Tmcc1 (Transmembrane and coiled-coil domain family 1) in Rattus norvegicus

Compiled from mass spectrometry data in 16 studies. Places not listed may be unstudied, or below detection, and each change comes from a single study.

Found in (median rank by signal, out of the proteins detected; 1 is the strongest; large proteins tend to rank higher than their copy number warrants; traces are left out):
spinal cord  rank 2400 of 6900 (2 studies, 380 to 4400)
hippocampus  rank 3300 of 6800 (4 studies, 3000 to 4800)
cortical neurons  rank 2900 of 4700 (1 study)
cerebral cortex  rank 2700 of 3900 (1 study)
primitive heart tube  rank 3700 of 7100 (1 study)
medial prefrontal cortex  rank 3100 of 4500 (1 study)
liver  rank 3400 of 5300 (2 studies, 2500 to 4300)
frontal cortex  rank 4000 of 6700 (1 study)
heart  rank 4200 of 6500 (2 studies)
INS-1E cells  rank 5900 of 10000 (1 study)

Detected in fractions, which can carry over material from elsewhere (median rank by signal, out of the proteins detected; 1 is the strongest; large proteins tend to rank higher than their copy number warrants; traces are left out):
L6 myoblasts, membranes  rank 1800 of 6200 (1 study)

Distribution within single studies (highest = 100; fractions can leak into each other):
fractions of INS-1E cells: membranes 100, whole 43, nucleus 42

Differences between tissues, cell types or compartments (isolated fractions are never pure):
membrane fraction vs total lysate [Rattus norvegicus INS-1E cells]: 2x higher (n=3)

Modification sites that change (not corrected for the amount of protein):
S388 phosphorylation (D3ZH14): thapsigargin vs untreated [differentiated rat L6 myotubes]: 2.7x higher (n=4)